Asb6 – Ankyrin repeat and SOCS box-containing 6, Rattus norvegicus

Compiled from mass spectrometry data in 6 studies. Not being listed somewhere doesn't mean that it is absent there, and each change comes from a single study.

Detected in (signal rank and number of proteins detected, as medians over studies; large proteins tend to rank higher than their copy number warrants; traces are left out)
NR8383 cells [no. 1800 of 6000 (1 study)]
brain [no. 2700 of 6100 (2 studies, 440 to 5000)]
right atrium [no. 3600 of 5700 (1 study)]
INS-1E cells [no. 5000 of 10000 (1 study)]
primitive heart tube [no. 4200 of 7100 (1 study)]

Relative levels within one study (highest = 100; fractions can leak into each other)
fractions of INS-1E cells: cytoplasm 100, whole 36, nucleus 6, membranes 3

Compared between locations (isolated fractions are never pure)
cytoplasm vs total lysate, in Rattus norvegicus INS-1E cells: 2.2× higher (n=3)
membrane fraction vs total lysate, in Rattus norvegicus INS-1E cells: 14× lower (n=3)
nucleus vs total lysate, in Rattus norvegicus INS-1E cells: 6.6× lower (n=3)